## PFKP ATP-dependent 6-phosphofructokinase in Bos taurus

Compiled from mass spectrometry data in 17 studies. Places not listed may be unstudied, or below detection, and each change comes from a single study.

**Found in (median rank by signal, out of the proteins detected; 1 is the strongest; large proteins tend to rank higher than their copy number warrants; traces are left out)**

* arcuate nucleus; no. 330 of 4300 (1 study)
* cerebral cortex; no. 250 of 1200 (1 study)
* myoblasts; no. 560 of 4800 (1 study)
* peripheral blood lymphocytes; no. 380 of 1900 (1 study)
* sperm; no. 390 of 1700 (3 studies, 320 to 460)
* anterior pituitary; no. 650 of 3800 (1 study)
* granulosa cells; no. 710 of 4100 (1 study)
* MDBK cells; no. 850 of 3100 (1 study)
* kidney; no. 1100 of 5200 (1 study)
* MDBK cells (Bos taurus with Caprine alphaherpesvirus 1); no. 910 of 3100 (1 study)
* cumulus cells; no. 770 of 2100 (1 study)
* testis; no. 1500 of 4400 (1 study)
* corpus luteum; no. 1100 of 1700 (1 study)
* submandibular gland; no. 1600 of 3100 (1 study)
* endometrial epithelial cells; no. 1200 of 1700 (1 study)
* rumen epithelium; no. 2000 of 3000 (1 study)

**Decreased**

* estrous cycle day 8-12 vs day 5-7 — corpus luteum of German Fleckvieh dairy cows — 1.9-fold (n=8)